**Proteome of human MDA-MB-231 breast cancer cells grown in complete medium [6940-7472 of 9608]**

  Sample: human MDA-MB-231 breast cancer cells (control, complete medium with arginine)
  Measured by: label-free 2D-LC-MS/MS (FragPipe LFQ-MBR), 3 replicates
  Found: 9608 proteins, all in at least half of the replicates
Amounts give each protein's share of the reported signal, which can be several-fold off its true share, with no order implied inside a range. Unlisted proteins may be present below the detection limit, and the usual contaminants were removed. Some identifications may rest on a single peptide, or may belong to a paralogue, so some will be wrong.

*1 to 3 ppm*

| gene name | name |
| --- | --- |
| ABCA1 | Phospholipid-transporting ATPase ABCA1 |
| ABHD17A | Alpha/beta hydrolase domain-containing protein 17A |
| ABRAXAS1 | BRCA1-A complex subunit Abraxas 1 |
| ADCY7 | Adenylate cyclase type 7 |
| ADIPOR1 | Adiponectin receptor protein 1 |
| ADORA2B | Adenosine receptor A2b |
| AFMID | Kynurenine formamidase |
| AGPAT2 | 1-acyl-sn-glycerol-3-phosphate acyltransferase beta |
| AKNA | Microtubule organization protein AKNA |
| ALG13 | UDP-N-acetylglucosamine transferase subunit ALG13 |
| ALG3 | Dol-P-Man:Man(5)GlcNAc(2)-PP-Dol alpha-1,3-mannosyltransferase |
| AMBRA1 | Activating molecule in BECN1-regulated autophagy protein 1 |
| AMH | Muellerian-inhibiting factor |
| AMIGO2 | Amphoterin-induced protein 2 |
| AMPH | Amphiphysin |
| ANAPC16 | Anaphase-promoting complex subunit 16 |
| ANKIB1 | Ankyrin repeat and IBR domain-containing protein 1 |
| ANKRD13D | Ankyrin repeat domain-containing protein 13D |
| ANKRD39 | Ankyrin repeat domain-containing protein 39 |
| ANTXR1 | Anthrax toxin receptor 1 |
| APBB1 | Amyloid beta precursor protein binding family B member 1 |
| APOBEC3D | DNA dC->dU-editing enzyme APOBEC-3D |
| APPBP2 | Amyloid protein-binding protein 2 |
| ARB2A | Cotranscriptional regulator ARB2A |
| ARHGAP31 | Rho GTPase-activating protein 31 |
| ARL13B | ADP-ribosylation factor-like protein 13B |
| ARL6 | ADP-ribosylation factor-like protein 6 |
| ASNSD1 | Asparagine synthetase domain-containing protein 1 |
| ASPM | Abnormal spindle-like microcephaly-associated protein |
| ASXL1 | Polycomb group protein ASXL1 |
| ATE1 | Arginyl-tRNA--protein transferase 1 |
| ATF2 | Cyclic AMP-dependent transcription factor ATF-2 |
| ATP1A3 | Sodium/potassium-transporting ATPase subunit alpha-3 |
| ATP7A | Copper-transporting ATPase 1 |
| ATP7B | Copper-transporting ATPase 2 |
| ATP8B1 | Phospholipid-transporting ATPase IC |
| ATP9A | Probable phospholipid-transporting ATPase IIA |
| ATXN1L | Ataxin-1-like |
| ATXN7L3 | Ataxin-7-like protein 3 |
| B4GALT3 | Beta-1,4-galactosyltransferase 3 |
| B4GALT7 | Beta-1,4-galactosyltransferase 7 |
| BAG4 | BAG family molecular chaperone regulator 4 |
| BBS2 | BBSome complex member BBS2 |
| BBS7 | BBSome complex member BBS7 |
| BCKDHB | 2-oxoisovalerate dehydrogenase subunit beta, mitochondrial |
| BCL9 | B-cell CLL/lymphoma 9 protein |
| BEND3 | BEN domain-containing protein 3 |
| BHLHE40 | Class E basic helix-loop-helix protein 40 |
| BICD1 | Protein bicaudal D homolog 1 |
| BICRA | BRD4-interacting chromatin-remodeling complex-associated protein |
| BLZF1 | Golgin-45 |
| BRIP1 | Fanconi anemia group J protein |
| BTBD10 | BTB/POZ domain-containing protein 10 |
| C18orf32 | UPF0729 protein C18orf32 |
| C19orf25 | UPF0449 protein C19orf25 |
| C2orf76 | UPF0538 protein C2orf76 |
| C8orf82 | UPF0598 protein C8orf82 |
| C9orf40 | Uncharacterized protein C9orf40 |
| CAB39L | Calcium-binding protein 39-like |
| CAMKK1 | Calcium/calmodulin-dependent protein kinase kinase 1 |
| CASP2 | Caspase-2 |
| CASTOR1 | Cytosolic arginine sensor for mTORC1 subunit 1 |
| CBR4 | 3-oxoacyl-[acyl-carrier-protein] reductase |
| CCDC167 | Coiled-coil domain-containing protein 167 |
| CCDC71L | Coiled-coil domain-containing protein 71L |
| CCDC88C | Protein Daple |
| CCRL2 | C-C chemokine receptor-like 2 |
| CCSER2 | Serine-rich coiled-coil domain-containing protein 2 |
| CCT3_HUMAN |  |
| CDAN1 | Codanin-1 |
| CDC6 | Cell division control protein 6 homolog |
| CDR2L | Cerebellar degeneration-related protein 2-like |
| CENPI | Centromere protein I |
| CENPL | Centromere protein L |
| CENPM | Centromere protein M |
| CENPP | Centromere protein P |
| CENPQ | Centromere protein Q |
| CEP128 | Centrosomal protein of 128 kDa |
| CEP20 | Centrosomal protein 20 |
| CEP72 | Centrosomal protein of 72 kDa |
| CFAP97 | Cilia- and flagella-associated protein 97 |
| CFP | Properdin |
| CHAC1 | Glutathione-specific gamma-glutamylcyclotransferase 1 |
| CHCHD7 | Coiled-coil-helix-coiled-coil-helix domain-containing protein 7 |
| CHD9 | Chromodomain-helicase-DNA-binding protein 9 |
| CHFR | E3 ubiquitin-protein ligase CHFR |
| CIR1 | Corepressor interacting with RBPJ 1 |
| CLCN5 | H(+)/Cl(-) exchange transporter 5 |
| CLCN6 | H(+)/Cl(-) exchange transporter 6 |
| CLDN1 | Claudin-1 |
| CLEC2B | C-type lectin domain family 2 member B |
| CLK4 | Dual specificity protein kinase CLK4 |
| CLOCK | Circadian locomoter output cycles protein kaput |
| CNNM2 | Metal transporter CNNM2 |
| COL4A1 | Collagen alpha-1(IV) chain |
| COL5A1 | Collagen alpha-1(V) chain |
| COMTD1 | Catechol O-methyltransferase domain-containing protein 1 |
| COQ2 | 4-hydroxybenzoate polyprenyltransferase, mitochondrial |
| COX14 | Cytochrome c oxidase assembly protein COX14 |
| CRACD | Capping protein-inhibiting regulator of actin dynamics |
| CRTC3 | CREB-regulated transcription coactivator 3 |
| CRYBG3 | Very large A-kinase anchor protein |
| CSNK1A1 | Casein kinase I isoform alpha |
| CTBS | Di-N-acetylchitobiase |
| CTF1 | Cardiotrophin-1 |
| CUL7 | Cullin-7 |
| CYB5R2 | NADH-cytochrome b5 reductase 2 |
| D2HGDH | D-2-hydroxyglutarate dehydrogenase, mitochondrial |
| DAPK1 | Death-associated protein kinase 1 |
| DCAF12 | DDB1- and CUL4-associated factor 12 |
| DCAF5 | DDB1- and CUL4-associated factor 5 |
| DDIT3 | DNA damage-inducible transcript 3 protein |
| DGCR8 | Microprocessor complex subunit DGCR8 |
| DHRS13 | Dehydrogenase/reductase SDR family member 13 |
| DIPK1A | Divergent protein kinase domain 1A |
| DIPK2A | Divergent protein kinase domain 2A |
| DISC1 | Disrupted in schizophrenia 1 protein |
| DKK1 | Dickkopf-related protein 1 |
| DMAC1 | Distal membrane-arm assembly complex protein 1 |
| DMXL1 | DmX-like protein 1 |
| DNAJB9 | DnaJ homolog subfamily B member 9 |
| DNMT3A | DNA (cytosine-5)-methyltransferase 3A |
| DOLK | Dolichol kinase |
| DPH3 | Diphthamide biosynthesis protein 3 |
| DPY19L3 | Protein C-mannosyl-transferase DPY19L3 |
| DTWD2 | tRNA-uridine aminocarboxypropyltransferase 2 |
| DUS4L | tRNA-dihydrouridine(20a/20b) synthase [NAD(P)+]-like |
| DYNC1I1 | Cytoplasmic dynein 1 intermediate chain 1 |
| DYNC2I2 | Cytoplasmic dynein 2 intermediate chain 2 |
| E2F5 | Transcription factor E2F5 |
| EAF1 | ELL-associated factor 1 |
| EDEM1 | ER degradation-enhancing alpha-mannosidase-like protein 1 |
| EIF4E3 | Eukaryotic translation initiation factor 4E type 3 |
| ELK3 | ETS domain-containing protein Elk-3 |
| EMB | Embigin |
| ENDOV | Endonuclease V |
| ENST00000216366.4 |  |
| ENST00000257821.4 |  |
| ENST00000264584.5 |  |
| ENST00000276175.3 |  |
| ENST00000308436.7 |  |
| ENST00000316403.10 |  |
| ENST00000316676.8 |  |
| ENST00000320188.5 |  |
| ENST00000325241.6 |  |
| ENST00000325718.7 |  |
| ENST00000332797.6 |  |
| ENST00000335742.7 |  |
| ENST00000335998.3 |  |
| ENST00000340066.1 |  |
| ENST00000340799.5 |  |
| ENST00000347982.4 |  |
| ENST00000348383.5 |  |
| ENST00000354807.3 |  |
| ENST00000356166.6 |  |
| ENST00000367584.4 |  |
| ENST00000368019.1 |  |
| ENST00000368970.2 |  |
| ENST00000369291.5 |  |
| ENST00000370791.3 |  |
| ENST00000379939.2 |  |
| ENST00000392677.2 |  |
| ENST00000394751.3 |  |
| ENST00000396898.2 |  |
| ENST00000400111.3 |  |
| ENST00000400357.2 |  |
| ENST00000409314.1 |  |
| ENST00000409479.1 |  |
| ENST00000409794.3 |  |
| ENST00000420274.1 |  |
| ENST00000429103.2 |  |
| ENST00000436010.2 |  |
| ENST00000512093.1 |  |
| ENST00000519970.1 |  |
| ENST00000521023.2 |  |
| ENST00000539005.1 |  |
| ENST00000540034.1 |  |
| ENST00000542752.1 |  |
| ENST00000546290.1 |  |
| ENST00000546474.1 |  |
| ENST00000565975.1 |  |
| ENST00000580830.1 |  |
| EREG | Proepiregulin |
| ERICH1 | Glutamate-rich protein 1 |
| ETAA1 | Ewing's tumor-associated antigen 1 |
| ETV4 | ETS translocation variant 4 |
| EXOG | Nuclease EXOG, mitochondrial |
| FAAP100 | Fanconi anemia core complex-associated protein 100 |
| FAM118B | Protein FAM118B |
| FAM133B | Protein FAM133B |
| FAM174A | Membrane protein FAM174A |
| FAM193A | Protein FAM193A |
| FAM210B | Protein FAM210B, mitochondrial |
| FAM241B | Protein FAM241B |
| FAM89A | Protein FAM89A |
| FANCB | Fanconi anemia group B protein |
| FARP2 | FERM, ARHGEF and pleckstrin domain-containing protein 2 |
| FBXL15 | F-box/LRR-repeat protein 15 |
| FBXL8 | F-box/LRR-repeat protein 8 |
| FCGRT | IgG receptor FcRn large subunit p51 |
| FDFT1 | Squalene synthase |
| FERRY3 | Ferry endosomal RAB5 effector complex subunit 3 |
| FICD | Protein adenylyltransferase FICD |
| FKBP14 | Peptidyl-prolyl cis-trans isomerase FKBP14 |
| FKBP8 | Peptidyl-prolyl cis-trans isomerase FKBP8 |
| FKTN | Ribitol-5-phosphate transferase FKTN |
| FUNDC1 | FUN14 domain-containing protein 1 |
| FUT11 | GDP-fucose protein O-fucosyltransferase 4 |
| FZD2 | Frizzled-2 |
| GAB2 | GRB2-associated-binding protein 2 |
| GALNS | N-acetylgalactosamine-6-sulfatase |
| GAS2L3 | GAS2-like protein 3 |
| GAS8 | Dynein regulatory complex subunit 4 |
| GBA2 | Non-lysosomal glucosylceramidase |
| GCNT2 | N-acetyllactosaminide beta-1,6-N-acetylglucosaminyl-transferase |
| GMCL1 | Germ cell-less protein-like 1 |
| GMNN | Geminin |
| GON7 | EKC/KEOPS complex subunit GON7 |
| GPBP1 | Vasculin |
| GPBP1L1 | Vasculin-like protein 1 |
| GPC6 | Glypican-6 |
| GPR39 | G-protein coupled receptor 39 |
| GTF2H2C | General transcription factor IIH subunit 2-like protein |
| HASPIN | Serine/threonine-protein kinase haspin |
| HAUS2 | HAUS augmin-like complex subunit 2 |
| HDAC5 | Histone deacetylase 5 |
| HIVEP2 | Transcription factor HIVEP2 |
| HOMER2 | Homer protein homolog 2 |
| HOOK1 | Protein Hook homolog 1 |
| HOXB9 | Homeobox protein Hox-B9 |
| HSD3B7 | 3 beta-hydroxysteroid dehydrogenase type 7 |
| HYCC1 | Hyccin |
| ICA1 | Islet cell autoantigen 1 |
| ICE2 | Little elongation complex subunit 2 |
| ID1 | DNA-binding protein inhibitor ID-1 |
| IFNGR1 | Interferon gamma receptor 1 |
| IFT46 | Intraflagellar transport protein 46 homolog |
| IFT57 | Intraflagellar transport protein 57 homolog |
| IFT70B | Intraflagellar transport protein 70B |
| IGSF3 | Immunoglobulin superfamily member 3 |
| IKZF5 | Zinc finger protein Pegasus |
| ING3 | Inhibitor of growth protein 3 |
| INPP5A | Inositol polyphosphate-5-phosphatase A |
| INTS6L | Integrator complex subunit 6-like |
| INVS | Inversin |
| ITFG1 | T-cell immunomodulatory protein |
| ITM2C | Integral membrane protein 2C |
| ITPKA | Inositol-trisphosphate 3-kinase A |
| JPH1 | Junctophilin-1 |
| KAT14 | Cysteine-rich protein 2-binding protein |
| KBTBD11 | Kelch repeat and BTB domain-containing protein 11 |
| KDM2B | Lysine-specific demethylase 2B |
| KDM5B | Lysine-specific demethylase 5B |
| KDM7A | Lysine-specific demethylase 7A |
| KDM8 | Bifunctional peptidase and arginyl-hydroxylase JMJD5 |
| KIAA0513 | Uncharacterized protein KIAA0513 |
| KLHL26 | Kelch-like protein 26 |
| KLHL7 | Kelch-like protein 7 |
| KMT5A | N-lysine methyltransferase KMT5A |
| L3MBTL3 | Lethal(3)malignant brain tumor-like protein 3 |
| LAMTOR2 | Ragulator complex protein LAMTOR2 |
| LAMTOR5 | Ragulator complex protein LAMTOR5 |
| LAPTM4A | Lysosomal-associated transmembrane protein 4A |
| LCOR | Ligand-dependent corepressor |
| LEF1 | Lymphoid enhancer-binding factor 1 |
| LIAS | Lipoyl synthase, mitochondrial |
| LITAF | Lipopolysaccharide-induced tumor necrosis factor-alpha factor |
| LLGL2 | LLGL scribble cell polarity complex component 2 |
| LMBR1 | Limb region 1 protein homolog |
| LMTK2 | Serine/threonine-protein kinase LMTK2 |
| LPIN3 | Phosphatidate phosphatase LPIN3 |
| LRP12 | Low-density lipoprotein receptor-related protein 12 |
| LRRN1 | Leucine-rich repeat neuronal protein 1 |
| LSM11 | U7 snRNA-associated Sm-like protein LSm11 |
| LY6K | Lymphocyte antigen 6K |
| LZTS2 | Leucine zipper putative tumor suppressor 2 |
| MAD2L1BP | MAD2L1-binding protein |
| MAFK | Transcription factor MafK |
| MAGI3 | Membrane-associated guanylate kinase, WW and PDZ domain-containing protein 3 |
| MAML3 | Mastermind-like protein 3 |
| MAN1A1 | Mannosyl-oligosaccharide 1,2-alpha-mannosidase IA |
| MAN2C1 | Alpha-mannosidase 2C1 |
| MAP4K2 | Mitogen-activated protein kinase kinase kinase kinase 2 |
| MAP9 | Microtubule-associated protein 9 |
| MBD4 | Methyl-CpG-binding domain protein 4 |
| MBIP | MAP3K12-binding inhibitory protein 1 |
| MBTD1 | MBT domain-containing protein 1 |
| MBTPS1 | Membrane-bound transcription factor site-1 protease |
| MCC | Colorectal mutant cancer protein |
| MCRIP2 | MAPK regulated corepressor interacting protein 2 |
| MED13L | Mediator of RNA polymerase II transcription subunit 13-like |
| MED9 | Mediator of RNA polymerase II transcription subunit 9 |
| MERTK | Tyrosine-protein kinase Mer |
| METTL18 | Histidine protein methyltransferase 1 homolog |
| METTL6 | tRNA N(3)-cytidine methyltransferase METTL6 |
| METTL9 | Protein-L-histidine N-pros-methyltransferase |
| MFF | Mitochondrial fission factor |
| MFSD4B | Sodium-dependent glucose transporter 1 |
| MGAT5 | Alpha-1,6-mannosylglycoprotein 6-beta-N-acetylglucosaminyltransferase A |
| MKRN1 | E3 ubiquitin-protein ligase makorin-1 |
| MLX | Max-like protein X |
| MMAA | Methylmalonic aciduria type A protein, mitochondrial |
| MNT | Max-binding protein MNT |
| MPST | 3-mercaptopyruvate sulfurtransferase |
| MSANTD4 | Myb/SANT-like DNA-binding domain-containing protein 4 |
| MSL1 | Male-specific lethal 1 homolog |
| MTERF1 | Transcription termination factor 1, mitochondrial |
| MTRF1 | Peptide chain release factor 1, mitochondrial |
| MUS81 | Structure-specific endonuclease subunit MUS81 |
| MUTYH | Adenine DNA glycosylase |
| MVB12B | Multivesicular body subunit 12B |
| MYH11 | Myosin-11 |
| MYO9A | Unconventional myosin-IXa |
| N4BP2 | NEDD4-binding protein 2 |
| N6AMT2 |  |
| NAPB | Beta-soluble NSF attachment protein |
| NCKAP5L | Nck-associated protein 5-like |
| NCOA1 | Nuclear receptor coactivator 1 |
| NDUFAF8 | NADH dehydrogenase [ubiquinone] 1 alpha subcomplex assembly factor 8 |
| NFIL3 | Nuclear factor interleukin-3-regulated protein |
| NGRN | Neugrin |
| NHSL1 | NHS-like protein 1 |
| NIPAL3 | NIPA-like protein 3 |
| NKIRAS1 | NF-kappa-B inhibitor-interacting Ras-like protein 1 |
| NKIRAS2 | NF-kappa-B inhibitor-interacting Ras-like protein 2 |
| NPHP3 | Nephrocystin-3 |
| NRBP2 | Nuclear receptor-binding protein 2 |
| NRDE2 | Nuclear exosome regulator NRDE2 |
| NTN4 | Netrin-4 |
| NUFIP1 | FMR1-interacting protein NUFIP1 |
| ORC1 | Origin recognition complex subunit 1 |
| OTUD3 | OTU domain-containing protein 3 |
| P3H4 | Endoplasmic reticulum protein SC65 |
| PABIR1 | PPP2R1A-PPP2R2A-interacting phosphatase regulator 1 |
| PANK3 | Pantothenate kinase 3 |
| PARP9 | Protein mono-ADP-ribosyltransferase PARP9 |
| PCMTD2 | Protein-L-isoaspartate O-methyltransferase domain-containing protein 2 |
| PDCD7 | Programmed cell death protein 7 |
| PDE3B | cGMP-inhibited 3',5'-cyclic phosphodiesterase 3B |
| PECR | Peroxisomal trans-2-enoyl-CoA reductase |
| PEG10 | Retrotransposon-derived protein PEG10 |
| PEX12 | Peroxisome assembly protein 12 |
| PGAP1 | GPI inositol-deacylase |
| PHF19 | PHD finger protein 19 |
| PHLDB3 | Pleckstrin homology-like domain family B member 3 |
| PIAS2 | E3 SUMO-protein ligase PIAS2 |
| PICK1 | PRKCA-binding protein |
| PIGB | GPI alpha-1,2-mannosyltransferase 3 |
| PITPNM3 | Membrane-associated phosphatidylinositol transfer protein 3 |
| PKD2 | Polycystin-2 |
| PKMYT1 | Membrane-associated tyrosine- and threonine-specific cdc2-inhibitory kinase |
| PLA2G4A | Cytosolic phospholipase A2 |
| PLEK2 | Pleckstrin-2 |
| PLEKHF1 | Pleckstrin homology domain-containing family F member 1 |
| PLEKHM2 | Pleckstrin homology domain-containing family M member 2 |
| PMM1 | Phosphomannomutase 1 |
| PNMA1 | Paraneoplastic antigen Ma1 |
| POC1B | POC1 centriolar protein homolog B |
| POLK | DNA polymerase kappa |
| POLL | DNA polymerase lambda |
| POLR1H | DNA-directed RNA polymerase I subunit RPA12 |
| POMGNT1 | Protein O-linked-mannose beta-1,2-N-acetylglucosaminyltransferase 1 |
| POMGNT2 | Protein O-linked-mannose beta-1,4-N-acetylglucosaminyltransferase 2 |
| POP7 | Ribonuclease P protein subunit p20 |
| PRDM15 | PR domain zinc finger protein 15 |
| PRELID1 | PRELI domain-containing protein 1, mitochondrial |
| PRKAA2 | 5'-AMP-activated protein kinase catalytic subunit alpha-2 |
| PRKD3 | Serine/threonine-protein kinase D3 |
| PRPF40B | Pre-mRNA-processing factor 40 homolog B |
| PSD3 | PH and SEC7 domain-containing protein 3 |
| PSRC1 | Proline/serine-rich coiled-coil protein 1 |
| PSTPIP2 | Proline-serine-threonine phosphatase-interacting protein 2 |
| PTPN3 | Tyrosine-protein phosphatase non-receptor type 3 |
| PTPN6 | Tyrosine-protein phosphatase non-receptor type 6 |
| PWWP2A | PWWP domain-containing protein 2A |
| RAB37 | Ras-related protein Rab-37 |
| RAB3IL1 | Guanine nucleotide exchange factor for Rab-3A |
| RAB5IF | GEL complex subunit OPTI |
| RAD51 | DNA repair protein RAD51 homolog 1 |
| RAD51AP1 | RAD51-associated protein 1 |
| RAP2C | Ras-related protein Rap-2c |
| RASSF2 | Ras association domain-containing protein 2 |
| RASSF8 | Ras association domain-containing protein 8 |
| RBFA | Putative ribosome-binding factor A, mitochondrial |
| RC3H2 | Roquin-2 |
| RCBTB1 | RCC1 and BTB domain-containing protein 1 |
| RCE1 | CAAX prenyl protease 2 |
| RFX3 | Transcription factor RFX3 |
| RGP1 | RAB6A-GEF complex partner protein 2 |
| RGPD8 | RANBP2-like and GRIP domain-containing protein 8 |
| RHBDD2 | Rhomboid domain-containing protein 2 |
| RLF | Zinc finger protein Rlf |
| RMDN2 | Regulator of microtubule dynamics protein 2 |
| RMI1 | RecQ-mediated genome instability protein 1 |
| RNF13 | E3 ubiquitin-protein ligase RNF13 |
| RNF135 | E3 ubiquitin-protein ligase RNF135 |
| RNF141 | RING finger protein 141 |
| RNF167 | E3 ubiquitin-protein ligase RNF167 |
| RNF168 | E3 ubiquitin-protein ligase RNF168 |
| RNF6 | E3 ubiquitin-protein ligase RNF6 |
| RRN3 | RNA polymerase I-specific transcription initiation factor RRN3 |
| RSAD1 | Radical S-adenosyl methionine domain-containing protein 1, mitochondrial |
| RTEL1 | Regulator of telomere elongation helicase 1 |
| RTKN | Rhotekin |
| RTL8C | Retrotransposon Gag-like protein 8C |
| SAMD12 | Sterile alpha motif domain-containing protein 12 |
| SBNO2 | Protein strawberry notch homolog 2 |
| SCAI | Protein SCAI |
| SCYL3 | Protein-associating with the carboxyl-terminal domain of ezrin |
| SDC2 | Syndecan-2 |
| SDHAF2 | Succinate dehydrogenase assembly factor 2, mitochondrial |
| SDR16C5 | Epidermal retinol dehydrogenase 2 |
| SEC61A2 | Protein transport protein Sec61 subunit alpha isoform 2 |
| SETD6 | N-lysine methyltransferase SETD6 |
| SETMAR | Histone-lysine N-methyltransferase SETMAR |
| SFR1 | Swi5-dependent recombination DNA repair protein 1 homolog |
| SGMS1 | Phosphatidylcholine:ceramide cholinephosphotransferase 1 |
| SGO1 | Shugoshin 1 |
| SH2D5 | SH2 domain-containing protein 5 |
| SKI | Ski oncogene |
| SLAIN1 | SLAIN motif-containing protein 1 |
| SLC12A9 | Solute carrier family 12 member 9 |
| SLC17A5 | Sialin |
| SLC23A2 | Solute carrier family 23 member 2 |
| SLC25A40 | Mitochondrial glutathione transporter SLC25A40 |
| SLC2A4RG | SLC2A4 regulator |
| SLC35A1 | CMP-sialic acid transporter |
| SLC43A1 | Large neutral amino acids transporter small subunit 3 |
| SLC46A1 | Proton-coupled folate transporter |
| SLC52A2 | Solute carrier family 52, riboflavin transporter, member 2 |
| SLC66A2 | Solute carrier family 66 member 2 |
| SLC9A1 | Sodium/hydrogen exchanger 1 |
| SMDT1 | Essential MCU regulator, mitochondrial |
| SNRNP48 | U11/U12 small nuclear ribonucleoprotein 48 kDa protein |
| SNRPE | Small nuclear ribonucleoprotein E |
| SNX14 | Sorting nexin-14 |
| SNX25 | Sorting nexin-25 |
| SORBS1 | Sorbin and SH3 domain-containing protein 1 |
| SP4 | Transcription factor Sp4 |
| SPICE1 | Spindle and centriole-associated protein 1 |
| SPPL2A | Signal peptide peptidase-like 2A |
| SRF | Serum response factor |
| SS18L1 | Calcium-responsive transactivator |
| STARD10 | START domain-containing protein 10 |
| STK11IP | Serine/threonine-protein kinase 11-interacting protein |
| STX11 | Syntaxin-11 |
| TAF12 | Transcription initiation factor TFIID subunit 12 |
| TAF1C | TATA box-binding protein-associated factor RNA polymerase I subunit C |
| TAF3 | Transcription initiation factor TFIID subunit 3 |
| TARBP1 | tRNA (guanosine(18)-2'-O)-methyltransferase TARBP1 |
| TBC1D31 | TBC1 domain family member 31 |
| TCEAL1 | Transcription elongation factor A protein-like 1 |
| TCF12 | Transcription factor 12 |
| TCF7L2 | Transcription factor 7-like 2 |
| TECPR2 | Tectonin beta-propeller repeat-containing protein 2 |
| TENT2 | Poly(A) RNA polymerase GLD2 |
| TGFBI | Transforming growth factor-beta-induced protein ig-h3 |
| THAP4 | Peroxynitrite isomerase THAP4 |
| THTPA | Thiamine-triphosphatase |
| TIFA | TRAF-interacting protein with FHA domain-containing protein A |
| TIGD2 | Tigger transposable element-derived protein 2 |
| TINF2 | TERF1-interacting nuclear factor 2 |
| TIPIN | TIMELESS-interacting protein |
| TLR4 | Toll-like receptor 4 |
| TM4SF1 | Transmembrane 4 L6 family member 1 |
| TMCO3 | Transmembrane and coiled-coil domain-containing protein 3 |
| TMEM101 | Transmembrane protein 101 |
| TMEM161B | Transmembrane protein 161B |
| TMEM168 | Transmembrane protein 168 |
| TMEM175 | Endosomal/lysosomal proton channel TMEM175 |
| TMEM177 | Transmembrane protein 177 |
| TMEM179B | Transmembrane protein 179B |
| TMEM184C | Transmembrane protein 184C |
| TMEM59 | Transmembrane protein 59 |
| TMEM94 | Transmembrane protein 94 |
| TMT1B | Thiol S-methyltransferase TMT1B |
| TNIP2 | TNFAIP3-interacting protein 2 |
| TOMM7 | Mitochondrial import receptor subunit TOM7 homolog |
| TOR3A | Torsin-3A |
| TPK1 | Thiamine pyrophosphokinase 1 |
| TPST2 | Protein-tyrosine sulfotransferase 2 |
| TRAF3 | TNF receptor-associated factor 3 |
| TRAF5 | TNF receptor-associated factor 5 |
| TRAK1 | Trafficking kinesin-binding protein 1 |
| TRAPPC2 | Trafficking protein particle complex subunit 2 |
| TREX1 | Three-prime repair exonuclease 1 |
| TRIAP1 | TP53-regulated inhibitor of apoptosis 1 |
| TRIM13 | E3 ubiquitin-protein ligase TRIM13 |
| TRIM44 | Tripartite motif-containing protein 44 |
| TRIM65 | E3 ubiquitin-protein ligase TRIM65 |
| TRPS1 | Zinc finger transcription factor Trps1 |
| TSPAN31 | Tetraspanin-31 |
| TTC14 | Tetratricopeptide repeat protein 14 |
| TTC39C | Tetratricopeptide repeat protein 39C |
| TTC7A | Tetratricopeptide repeat protein 7A |
| TULP3 | Tubby-related protein 3 |
| TYW3 | tRNA wybutosine-synthesizing protein 3 homolog |
| UBE2J2 | Ubiquitin-conjugating enzyme E2 J2 |
| UBE3D | E3 ubiquitin-protein ligase E3D |
| UBTD2 | Ubiquitin domain-containing protein 2 |
| ULK4 | Serine/threonine-protein kinase ULK4 |
| USP33 | Ubiquitin carboxyl-terminal hydrolase 33 |
| USP38 | Ubiquitin carboxyl-terminal hydrolase 38 |
| USP46 | Ubiquitin carboxyl-terminal hydrolase 46 |
| VMA22 | Vacuolar ATPase assembly protein VMA22 |
| VPS41 | Vacuolar protein sorting-associated protein 41 homolog |
| WDR25 | WD repeat-containing protein 25 |
| WDR73 | Integrator complex assembly factor WDR73 |
| XRCC3 | DNA repair protein XRCC3 |
| YAF2 | YY1-associated factor 2 |
| YBEY | Endoribonuclease YbeY |
| YJU2B | Probable splicing factor YJU2B |
| ZBTB14 | Zinc finger and BTB domain-containing protein 14 |
| ZBTB7B | Zinc finger and BTB domain-containing protein 7B |
| ZC3H10 | Zinc finger CCCH domain-containing protein 10 |
| ZDHHC7 | Palmitoyltransferase ZDHHC7 |
| ZER1 | Protein zer-1 homolog |
| ZFHX3 | Zinc finger homeobox protein 3 |
| ZFP36L2 | mRNA decay activator protein ZFP36L2 |
| ZFP64 | Zinc finger protein 64 |
| ZFYVE21 | Zinc finger FYVE domain-containing protein 21 |
| ZFYVE9 | Zinc finger FYVE domain-containing protein 9 |
| ZKSCAN1 | Zinc finger protein with KRAB and SCAN domains 1 |
| ZMYM1 | Zinc finger MYM-type protein 1 |
| ZNF276 | Zinc finger protein 276 |
| ZNF507 | Zinc finger protein 507 |
| ZNF516 | Zinc finger protein 516 |
| ZNF526 | Zinc finger protein 526 |
| ZNF629 | Zinc finger protein 629 |
| ZNF644 | Zinc finger protein 644 |
| ZNF655 | Zinc finger protein 655 |
| ZNF696 | Zinc finger protein 696 |
| ZNF808 | Zinc finger protein 808 |